# Chlorocebus sabaeus Solute carrier family 44 member 2 (SLC44A2)

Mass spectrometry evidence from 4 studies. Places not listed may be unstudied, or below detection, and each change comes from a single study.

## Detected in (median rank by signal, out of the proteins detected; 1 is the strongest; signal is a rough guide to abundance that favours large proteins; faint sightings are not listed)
- COS-7 cells; #2800 of 7900 (1 study)
- Vero E6 cells (Chlorocebus sabaeus with Severe acute respiratory syndrome coronavirus 2); #2700 of 4400 (3 studies, 2500 to 4000)
- Vero E6 cells; #3100 of 5100 (2 studies, 2300 to 4000)